**Putative Sco1/SenC family protein (PA14_01390), Pseudomonas aeruginosa**

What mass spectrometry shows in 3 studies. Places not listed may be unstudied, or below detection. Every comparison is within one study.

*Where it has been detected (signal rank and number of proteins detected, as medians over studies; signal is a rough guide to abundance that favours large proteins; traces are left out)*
- pellicle biofilm: #920 of 1800 (1 study)

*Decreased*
- Pseudomonas aeruginosa UCBPP-PA14 cells in MOPS minimal medium; nutrient-replete growth vs 48 h nitrogen starvation: 3.8× (n=4)
- Pseudomonas aeruginosa PA14 liquid cultures; 3 h vs 1 h of growth: 1.9× (n=4)